== BCAM1441 – Omega-amino-acid-pyruvate aminotransferase, Burkholderia cenocepacia ==

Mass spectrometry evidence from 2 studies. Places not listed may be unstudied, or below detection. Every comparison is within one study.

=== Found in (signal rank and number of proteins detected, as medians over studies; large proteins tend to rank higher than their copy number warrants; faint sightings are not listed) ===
* cultured cells — no. 1400 of 3200 (2 studies, 530 to 2200)

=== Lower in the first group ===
* Burkholderia cenocepacia K56-2 whole cells grown in LB; OGC deletion vs wild type: 1.8x (n=5)
* Burkholderia cenocepacia K56-2 whole cells grown in LB; pglL and OGC double deletion vs wild type: 1.5x (n=5)